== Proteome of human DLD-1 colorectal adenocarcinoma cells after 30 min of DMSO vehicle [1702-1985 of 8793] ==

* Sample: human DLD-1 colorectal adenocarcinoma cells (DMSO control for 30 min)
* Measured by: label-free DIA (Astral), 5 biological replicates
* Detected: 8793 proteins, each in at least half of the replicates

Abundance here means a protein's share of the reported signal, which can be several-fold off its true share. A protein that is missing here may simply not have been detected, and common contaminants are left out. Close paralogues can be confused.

1702. ARHGAP12, Rho GTPase-activating protein 12 [73 ppm]
1703. MRPL3, Large ribosomal subunit protein uL3m [73 ppm]
1704. MRPS22, Small ribosomal subunit protein mS22 [73 ppm]
1705. DBN1, Drebrin [73 ppm]
1706. THOC3, THO complex subunit 3 [73 ppm]
1707. PCBP3, Poly(rC)-binding protein 3 [73 ppm]
1708. CCDC18, Coiled-coil domain-containing protein 18 [73 ppm]
1709. TNKS1BP1, 182 kDa tankyrase-1-binding protein [72 ppm]
1710. ZFR, Zinc finger RNA-binding protein [72 ppm]
1711. PUM3, Pumilio homolog 3 [72 ppm]
1712. MAGT1, Dolichyl-diphosphooligosaccharide--protein glycosyltransferase subunit MAGT1 [72 ppm]
1713. ASMTL, Probable bifunctional dTTP/UTP pyrophosphatase/methyltransferase protein [72 ppm]
1714. ARFIP1, Arfaptin-1 [72 ppm]
1715. RPF2, Ribosome production factor 2 homolog [72 ppm]
1716. PTER, N-acetyltaurine hydrolase [72 ppm]
1717. NUP98, Nuclear pore complex protein Nup98-Nup96 [72 ppm]
1718. ARL6IP4, ADP-ribosylation factor-like protein 6-interacting protein 4 [72 ppm]
1719. NOC3L, Nucleolar complex protein 3 homolog [72 ppm]
1720. LSR, Lipolysis-stimulated lipoprotein receptor [72 ppm]
1721. PDCD11, Protein RRP5 homolog [72 ppm]
1722. OPA1, Dynamin-like GTPase OPA1, mitochondrial [72 ppm]
1723. MON2, Protein MON2 homolog [72 ppm]
1724. OSTF1, Osteoclast-stimulating factor 1 [72 ppm]
1725. FKBP8, Peptidyl-prolyl cis-trans isomerase FKBP8 [72 ppm]
1726. UBR4, E3 ubiquitin-protein ligase UBR4 [72 ppm]
1727. RO60, RNA-binding protein RO60 [72 ppm]
1728. RPE, Ribulose-phosphate 3-epimerase [72 ppm]
1729. DNPEP, Aspartyl aminopeptidase [72 ppm]
1730. MYH14, Myosin-14 [72 ppm]
1731. ACAA1, 3-ketoacyl-CoA thiolase, peroxisomal [71 ppm]
1732. GON7, EKC/KEOPS complex subunit GON7 [71 ppm]
1733. UBE2E2, Ubiquitin-conjugating enzyme E2 E2 [71 ppm]
1734. NHLRC2, NHL repeat-containing protein 2 [71 ppm]
1735. ATXN2L, Ataxin-2-like protein [71 ppm]
1736. PRPF6, Pre-mRNA-processing factor 6 [71 ppm]
1737. KIFBP, KIF-binding protein [71 ppm]
1738. AP1M1, AP-1 complex subunit mu-1 [71 ppm]
1739. ATP6AP1, V-type proton ATPase subunit S1 [71 ppm]
1740. SDF4, 45 kDa calcium-binding protein [71 ppm]
1741. THYN1, Thymocyte nuclear protein 1 [71 ppm]
1742. ACOX1, Peroxisomal acyl-coenzyme A oxidase 1 [71 ppm]
1743. CLINT1, Clathrin interactor 1 [71 ppm]
1744. DNAJA3, DnaJ homolog subfamily A member 3, mitochondrial [71 ppm]
1745. UFL1, E3 UFM1-protein ligase 1 [71 ppm]
1746. DDX41, Probable ATP-dependent RNA helicase DDX41 [70 ppm]
1747. SH3GLB2, Endophilin-B2 [70 ppm]
1748. EPB41L2, Band 4.1-like protein 2 [70 ppm]
1749. ATAD1, Outer mitochondrial transmembrane helix translocase [70 ppm]
1750. SIGMAR1, Sigma non-opioid intracellular receptor 1 [70 ppm]
1751. NDUFA10, NADH dehydrogenase [ubiquinone] 1 alpha subcomplex subunit 10, mitochondrial [70 ppm]
1752. GTF2F2, General transcription factor IIF subunit 2 [70 ppm]
1753. ETHE1, Persulfide dioxygenase ETHE1, mitochondrial [70 ppm]
1754. NDUFS7, NADH dehydrogenase [ubiquinone] iron-sulfur protein 7, mitochondrial [70 ppm]
1755. MAP1LC3B2/MAP1LC3B, Microtubule-associated protein 1 light chain 3 beta 2 [70 ppm]
1756. PLS1, Plastin-1 [70 ppm]
1757. IPO9, Importin-9 [70 ppm]
1758. MAIP1, m-AAA protease-interacting protein 1, mitochondrial [70 ppm]
1759. SCAF8, SR-related and CTD-associated factor 8 [70 ppm]
1760. PIH1D1, PIH1 domain-containing protein 1 [70 ppm]
1761. PPAT, Amidophosphoribosyltransferase [70 ppm]
1762. TMEM97, Sigma intracellular receptor 2 [70 ppm]
1763. IGF2BP3, Insulin-like growth factor 2 mRNA-binding protein 3 [70 ppm]
1764. TIGAR, Fructose-2,6-bisphosphatase TIGAR [70 ppm]
1765. DDX56, Probable ATP-dependent RNA helicase DDX56 [69 ppm]
1766. UBE2V2, Ubiquitin-conjugating enzyme E2 variant 2 [69 ppm]
1767. RFC3, Replication factor C subunit 3 [69 ppm]
1768. PDLIM5, PDZ and LIM domain protein 5 [69 ppm]
1769. KRT7, Keratin, type II cytoskeletal 7 [69 ppm]
1770. SLC25A22, Mitochondrial glutamate carrier 1 [69 ppm]
1771. DDX19A, ATP-dependent RNA helicase DDX19A [69 ppm]
1772. NUP54, Nucleoporin p54 [69 ppm]
1773. SCARB1, Scavenger receptor class B member 1 [69 ppm]
1774. HIBCH, 3-hydroxyisobutyryl-CoA hydrolase, mitochondrial [69 ppm]
1775. UBE2G2, Ubiquitin-conjugating enzyme E2 G2 [69 ppm]
1776. NOL7, U3 small nucleolar RNA-associated protein NOL7 [69 ppm]
1777. NUFIP2, FMR1-interacting protein NUFIP2 [69 ppm]
1778. DDX20, Probable ATP-dependent RNA helicase DDX20 [69 ppm]
1779. DNAJC2, DnaJ homolog subfamily C member 2 [69 ppm]
1780. PITRM1, Presequence protease, mitochondrial [69 ppm]
1781. LAMTOR5, Ragulator complex protein LAMTOR5 [69 ppm]
1782. ASAP1, Arf-GAP with SH3 domain, ANK repeat and PH domain-containing protein 1 [69 ppm]
1783. ARMC1, Armadillo repeat-containing protein 1 [69 ppm]
1784. PES1, Pescadillo homolog [69 ppm]
1785. LAD1, Ladinin-1 [69 ppm]
1786. RNASEH2C, Ribonuclease H2 subunit C [69 ppm]
1787. TBL1XR1, F-box-like/WD repeat-containing protein TBL1XR1 [69 ppm]
1788. NUCKS1, Nuclear ubiquitous casein and cyclin-dependent kinase substrate 1 [69 ppm]
1789. CIAPIN1, Anamorsin [69 ppm]
1790. MICOS13, MICOS complex subunit MIC13 [68 ppm]
1791. EMC1, ER membrane protein complex subunit 1 [68 ppm]
1792. PUS1, Pseudouridylate synthase 1 homolog [68 ppm]
1793. FLOT2, Flotillin-2 [68 ppm]
1794. CKS1B, Cyclin-dependent kinases regulatory subunit 1 [68 ppm]
1795. GSTM4, Glutathione S-transferase Mu 4 [68 ppm]
1796. TK1, Thymidine kinase, cytosolic [68 ppm]
1797. EIF2B1, Translation initiation factor eIF2B subunit alpha [68 ppm]
1798. GNS, N-acetylglucosamine-6-sulfatase [68 ppm]
1799. BAIAP2, BAR/IMD domain-containing adapter protein 2 [68 ppm]
1800. NUP133, Nuclear pore complex protein Nup133 [68 ppm]
1801. PICALM, Phosphatidylinositol-binding clathrin assembly protein [67 ppm]
1802. CLIP1, CAP-Gly domain-containing linker protein 1 [67 ppm]
1803. SEC24B, Protein transport protein Sec24B [67 ppm]
1804. XPNPEP1, Xaa-Pro aminopeptidase 1 [67 ppm]
1805. ATXN10, Ataxin-10 [67 ppm]
1806. GNE, Bifunctional UDP-N-acetylglucosamine 2-epimerase/N-acetylmannosamine kinase [67 ppm]
1807. PARD6B, Partitioning defective 6 homolog beta [67 ppm]
1808. SPPL2A, Signal peptide peptidase-like 2A [67 ppm]
1809. PRKRA, Interferon-inducible double-stranded RNA-dependent protein kinase activator A [67 ppm]
1810. CHERP, Calcium homeostasis endoplasmic reticulum protein [67 ppm]
1811. CUL4A, Cullin-4A [67 ppm]
1812. TACO1, Translational activator of cytochrome c oxidase 1 [67 ppm]
1813. ZC3H15, Zinc finger CCCH domain-containing protein 15 [67 ppm]
1814. IFIT5, Interferon-induced protein with tetratricopeptide repeats 5 [67 ppm]
1815. TMX2, Thioredoxin-related transmembrane protein 2 [67 ppm]
1816. WDR82, WD repeat-containing protein 82 [67 ppm]
1817. LUC7L3, Luc7-like protein 3 [67 ppm]
1818. PLPBP, Pyridoxal phosphate homeostasis protein [66 ppm]
1819. APOO, MICOS complex subunit MIC26 [66 ppm]
1820. RRAS2, Ras-related protein R-Ras2 [66 ppm]
1821. GLB1, Beta-galactosidase [66 ppm]
1822. SLTM, SAFB-like transcription modulator [66 ppm]
1823. SPAG9, C-Jun-amino-terminal kinase-interacting protein 4 [66 ppm]
1824. NTMT1, N-terminal Xaa-Pro-Lys N-methyltransferase 1 [66 ppm]
1825. UCK2, Uridine-cytidine kinase 2 [66 ppm]
1826. MRPL11, Large ribosomal subunit protein uL11m [66 ppm]
1827. PRKCI, Protein kinase C iota type [66 ppm]
1828. SRPRA, Signal recognition particle receptor subunit alpha [66 ppm]
1829. GNL1, Guanine nucleotide-binding protein-like 1 [66 ppm]
1830. CETN2, Centrin-2 [66 ppm]
1831. UQCRH, Cytochrome b-c1 complex subunit 6, mitochondrial [66 ppm]
1832. RSU1, Ras suppressor protein 1 [66 ppm]
1833. CELF1, CUGBP Elav-like family member 1 [66 ppm]
1834. SFXN3, Sideroflexin-3 [66 ppm]
1835. BRI3BP, BRI3-binding protein [66 ppm]
1836. ACACA, Acetyl-CoA carboxylase 1 [66 ppm]
1837. SEC31A, Protein transport protein Sec31A [66 ppm]
1838. TRAPPC3, Trafficking protein particle complex subunit 3 [66 ppm]
1839. DHFR, Dihydrofolate reductase [66 ppm]
1840. C11orf54, Ester hydrolase C11orf54 [66 ppm]
1841. NUDCD1, NudC domain-containing protein 1 [66 ppm]
1842. CDK11A, Cyclin-dependent kinase 11A [66 ppm]
1843. AIP, AH receptor-interacting protein [66 ppm]
1844. RABEP1, Rab GTPase-binding effector protein 1 [66 ppm]
1845. MRPL44, Large ribosomal subunit protein mL44 [65 ppm]
1846. AP1G1, AP-1 complex subunit gamma-1 [65 ppm]
1847. EHD2, EH domain-containing protein 2 [65 ppm]
1848. MPHOSPH6, M-phase phosphoprotein 6 [65 ppm]
1849. SEPHS1, Selenide, water dikinase 1 [65 ppm]
1850. NAPRT, Nicotinate phosphoribosyltransferase [65 ppm]
1851. AP3B1, AP-3 complex subunit beta-1 [65 ppm]
1852. DDX54, ATP-dependent RNA helicase DDX54 [65 ppm]
1853. GFM1, Elongation factor G, mitochondrial [65 ppm]
1854. SIPA1, Signal-induced proliferation-associated protein 1 [65 ppm]
1855. NOL6, Nucleolar protein 6 [65 ppm]
1856. TOMM6, Mitochondrial import receptor subunit TOM6 homolog [65 ppm]
1857. ARGLU1, Arginine and glutamate-rich protein 1 [65 ppm]
1858. PDE12, 2',5'-phosphodiesterase 12 [65 ppm]
1859. SUPT5H, Transcription elongation factor SPT5 [65 ppm]
1860. ENY2, Transcription and mRNA export factor ENY2 [65 ppm]
1861. ALDH2, Aldehyde dehydrogenase, mitochondrial [65 ppm]
1862. BAZ1B, Tyrosine-protein kinase BAZ1B [65 ppm]
1863. PRPF4, U4/U6 small nuclear ribonucleoprotein Prp4 [65 ppm]
1864. MARCKSL1, MARCKS-related protein [65 ppm]
1865. CKMT1A, Creatine kinase U-type, mitochondrial [65 ppm]
1866. GALE, UDP-glucose 4-epimerase [65 ppm]
1867. CRAT, Carnitine O-acetyltransferase [65 ppm]
1868. NFKB1, Nuclear factor NF-kappa-B p105 subunit [64 ppm]
1869. PM20D2, Xaa-Arg dipeptidase [64 ppm]
1870. TSR1, Pre-rRNA-processing protein TSR1 homolog [64 ppm]
1871. EMG1, Ribosomal RNA small subunit methyltransferase NEP1 [64 ppm]
1872. CEBPZ, CCAAT/enhancer-binding protein zeta [64 ppm]
1873. MET, Hepatocyte growth factor receptor [64 ppm]
1874. PHF5A, PHD finger-like domain-containing protein 5A [64 ppm]
1875. HGS, Hepatocyte growth factor-regulated tyrosine kinase substrate [64 ppm]
1876. CHCHD4, Mitochondrial intermembrane space import and assembly protein 40 [64 ppm]
1877. SART1, U4/U6.U5 tri-snRNP-associated protein 1 [64 ppm]
1878. UBE2H, Ubiquitin-conjugating enzyme E2 H [64 ppm]
1879. AP2S1, AP-2 complex subunit sigma [64 ppm]
1880. THUMPD1, THUMP domain-containing protein 1 [64 ppm]
1881. CTBP1, C-terminal-binding protein 1 [64 ppm]
1882. FAM136A, Protein FAM136A [64 ppm]
1883. NOMO1, BOS complex subunit NOMO1 [64 ppm]
1884. ALDH3A2, Aldehyde dehydrogenase family 3 member A2 [64 ppm]
1885. NCAPD2, Condensin complex subunit 1 [64 ppm]
1886. GEMIN5, Gem-associated protein 5 [64 ppm]
1887. MACF1, Microtubule-actin cross-linking factor 1, isoforms 1/2/3/4/5 [64 ppm]
1888. THOC2, THO complex subunit 2 [64 ppm]
1889. STX5, Syntaxin-5 [64 ppm]
1890. LSM14A, Protein LSM14 homolog A [64 ppm]
1891. ITCH, E3 ubiquitin-protein ligase Itchy homolog [63 ppm]
1892. IVD, Isovaleryl-CoA dehydrogenase, mitochondrial [63 ppm]
1893. C3, Complement C3 [63 ppm]
1894. NIF3L1, NIF3-like protein 1 [63 ppm]
1895. BDH1, D-beta-hydroxybutyrate dehydrogenase, mitochondrial [63 ppm]
1896. SPTLC1, Serine palmitoyltransferase 1 [63 ppm]
1897. PPP6R3, Serine/threonine-protein phosphatase 6 regulatory subunit 3 [63 ppm]
1898. SMPDL3B, Acid sphingomyelinase-like phosphodiesterase 3b [63 ppm]
1899. NUDCD2, NudC domain-containing protein 2 [63 ppm]
1900. WDR3, WD repeat-containing protein 3 [63 ppm]
1901. BRK1, Protein BRICK1 [63 ppm]
1902. GID8, Glucose-induced degradation protein 8 homolog [63 ppm]
1903. PTK7, Inactive tyrosine-protein kinase 7 [63 ppm]
1904. SLC25A20, Mitochondrial carnitine/acylcarnitine carrier protein [63 ppm]
1905. WDR70, WD repeat-containing protein 70 [63 ppm]
1906. APP, Amyloid-beta precursor protein [63 ppm]
1907. SERPINB9, Serpin B9 [63 ppm]
1908. TOR1AIP1, Torsin-1A-interacting protein 1 [63 ppm]
1909. TXLNA, Alpha-taxilin [63 ppm]
1910. GAA, Lysosomal alpha-glucosidase [63 ppm]
1911. ZNF622, Cytoplasmic 60S subunit biogenesis factor ZNF622 [63 ppm]
1912. SUPT6H, Transcription elongation factor SPT6 [63 ppm]
1913. WDR75, WD repeat-containing protein 75 [63 ppm]
1914. MRPL4, Large ribosomal subunit protein uL4m [63 ppm]
1915. RRP1B, Ribosomal RNA processing protein 1 homolog B [63 ppm]
1916. UTP4, U3 small nucleolar RNA-associated protein 4 homolog [63 ppm]
1917. SUCLG2, Succinate--CoA ligase [GDP-forming] subunit beta, mitochondrial [63 ppm]
1918. NOL3, Nucleolar protein 3 [63 ppm]
1919. CHMP2A, Charged multivesicular body protein 2a [62 ppm]
1920. SMC1A, Structural maintenance of chromosomes protein 1A [62 ppm]
1921. GNA11, Guanine nucleotide-binding protein subunit alpha-11 [62 ppm]
1922. NFU1, NFU1 iron-sulfur cluster scaffold homolog, mitochondrial [62 ppm]
1923. TIPRL, TIP41-like protein [62 ppm]
1924. SART3, Spliceosome associated factor 3, U4/U6 recycling protein [62 ppm]
1925. FIS1, Mitochondrial fission 1 protein [62 ppm]
1926. DUSP3, Dual specificity protein phosphatase 3 [62 ppm]
1927. GCLM, Glutamate--cysteine ligase regulatory subunit [62 ppm]
1928. FXN, Frataxin, mitochondrial [62 ppm]
1929. SDHC, Succinate dehydrogenase cytochrome b560 subunit, mitochondrial [62 ppm]
1930. SYNJ2BP, Synaptojanin-2-binding protein [62 ppm]
1931. RBM12, RNA-binding protein 12 [62 ppm]
1932. C12orf57, Protein C10 [62 ppm]
1933. GUK1, Guanylate kinase [62 ppm]
1934. HTATSF1, 17S U2 SnRNP complex component HTATSF1 [62 ppm]
1935. DCK, Deoxycytidine kinase [62 ppm]
1936. TIMM23, Mitochondrial import inner membrane translocase subunit Tim23 [62 ppm]
1937. PTGFRN, Prostaglandin F2 receptor negative regulator [62 ppm]
1938. MRPL10, Large ribosomal subunit protein uL10m [62 ppm]
1939. NTPCR, Cancer-related nucleoside-triphosphatase [62 ppm]
1940. TIMM8A, Mitochondrial import inner membrane translocase subunit Tim8 A [62 ppm]
1941. GSTT2/GSTT2B, Glutathione S-transferase theta-2 [62 ppm]
1942. DDX23, Probable ATP-dependent RNA helicase DDX23 [62 ppm]
1943. PPP2R1B, Serine/threonine-protein phosphatase 2A 65 kDa regulatory subunit A beta isoform [62 ppm]
1944. GOLGA2, Golgin subfamily A member 2 [62 ppm]
1945. VKORC1L1, Vitamin K epoxide reductase complex subunit 1-like protein 1 [61 ppm]
1946. APIP, Methylthioribulose-1-phosphate dehydratase [61 ppm]
1947. TSSC4, U5 small nuclear ribonucleoprotein TSSC4 [61 ppm]
1948. HSPA14, Heat shock 70 kDa protein 14 [61 ppm]
1949. PEAK1, Inactive tyrosine-protein kinase PEAK1 [61 ppm]
1950. RING1, E3 ubiquitin-protein ligase RING1 [61 ppm]
1951. KPNA6, Importin subunit alpha-7 [61 ppm]
1952. TMSB4X, Thymosin beta-4 [61 ppm]
1953. NAGK, N-acetyl-D-glucosamine kinase [61 ppm]
1954. BAG3, BAG family molecular chaperone regulator 3 [61 ppm]
1955. YAP1, Transcriptional coactivator YAP1 [61 ppm]
1956. RANBP3, Ran-binding protein 3 [61 ppm]
1957. FAM114A1, Protein NOXP20 [61 ppm]
1958. REXO2, Oligoribonuclease, mitochondrial [61 ppm]
1959. CHMP2B, Charged multivesicular body protein 2b [61 ppm]
1960. EXOSC6, Exosome complex component MTR3 [61 ppm]
1961. ERLIN1, Erlin-1 [61 ppm]
1962. ESYT2, Extended synaptotagmin-2 [61 ppm]
1963. POLR2B, DNA-directed RNA polymerase II subunit RPB2 [61 ppm]
1964. KIF11, Kinesin-like protein KIF11 [61 ppm]
1965. DNTTIP2, Deoxynucleotidyltransferase terminal-interacting protein 2 [61 ppm]
1966. GNL2, Nucleolar GTP-binding protein 2 [61 ppm]
1967. TM7SF2, Delta(14)-sterol reductase TM7SF2 [61 ppm]
1968. PPP6C, Serine/threonine-protein phosphatase 6 catalytic subunit [61 ppm]
1969. PRKAR2A, cAMP-dependent protein kinase type II-alpha regulatory subunit [61 ppm]
1970. UBE2G1, Ubiquitin-conjugating enzyme E2 G1 [61 ppm]
1971. UBAC1, Ubiquitin-associated domain-containing protein 1 [60 ppm]
1972. NDUFB1, NADH dehydrogenase [ubiquinone] 1 beta subcomplex subunit 1 [60 ppm]
1973. IPO11, Importin-11 [60 ppm]
1974. SMC4, Structural maintenance of chromosomes protein 4 [60 ppm]
1975. PPP1R12A, Protein phosphatase 1 regulatory subunit 12A [60 ppm]
1976. IGF2BP2, Insulin-like growth factor 2 mRNA-binding protein 2 [60 ppm]
1977. SLC35A4, SLC35A4 upstream open reading frame protein [60 ppm]
1978. ERG28, Ergosterol biosynthetic protein 28 homolog [60 ppm]
1979. EXOSC9, Exosome complex component RRP45 [60 ppm]
1980. ZCCHC8, Zinc finger CCHC domain-containing protein 8 [60 ppm]
1981. PDXDC1, Pyridoxal-dependent decarboxylase domain-containing protein 1 [60 ppm]
1982. PSMG1, Proteasome assembly chaperone 1 [60 ppm]
1983. PIN4, Peptidyl-prolyl cis-trans isomerase NIMA-interacting 4 [60 ppm]
1984. SMARCA4, SWI/SNF-related matrix-associated actin-dependent regulator of chromatin subfamily A member 4 [60 ppm]
1985. PTGES2, Prostaglandin E synthase 2 [60 ppm]